Title: Escherichia coli yfcD Uncharacterized Nudix hydrolase YfcD

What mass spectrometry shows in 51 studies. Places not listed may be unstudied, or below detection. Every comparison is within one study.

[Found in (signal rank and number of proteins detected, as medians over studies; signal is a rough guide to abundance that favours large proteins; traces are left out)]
  cultured cells (Escherichia coli with Escherichia virus T7) [#660 of 2700 (1 study)]
  cultured cells (Escherichia coli with Escherichia phage hildybeyeler) [#730 of 2400 (1 study)]
  cultured cells [#960 of 1900 (44 studies, middle half 860 to 1100)]
  biofilm [#1200 of 2100 (2 studies, 1000 to 1500)]

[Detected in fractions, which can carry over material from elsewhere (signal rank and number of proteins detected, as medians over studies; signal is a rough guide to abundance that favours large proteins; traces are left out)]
  culture medium (Escherichia phage lambda with Escherichia coli) [#450 of 1500 (1 study)]

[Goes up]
  Escherichia coli K-12 MG1655 cells; L31 deletion vs wild type: 4-fold (n=3)
  Escherichia coli K-12 cells growing in LB; 90 min outgrowth vs stationary phase (0 min): 4.7-fold (n=2)

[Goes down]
  Escherichia coli K-12 DH5α cells grown in M9LB medium; early stationary phase vs exponential phase: 1.3-fold (n=3)
  soluble fraction of E. coli delta metC cells grown in minimal medium to stationary phase; Resc4 expression vs natural metC expression: 1.6-fold (n=3)